Title: 5577369 (Isocitrate dehydrogenase), Aedes aegypti [A0A1S4EVV7]

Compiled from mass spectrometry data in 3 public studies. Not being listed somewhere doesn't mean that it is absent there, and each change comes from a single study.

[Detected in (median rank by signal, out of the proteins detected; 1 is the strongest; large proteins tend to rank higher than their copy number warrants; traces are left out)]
testis (Aedes aegypti with Wolbachia pipientis)  no. 280 of 2400 (1 study)
embryo (Aedes aegypti with Wolbachia pipientis)  no. 220 of 1000 (1 study)
larva  no. 240 of 860 (1 study)
Aag-2 cells  no. 360 of 1400 (1 study)
Aag-2 cells (Aedes aegypti with Chikungunya virus)  no. 460 of 1300 (1 study)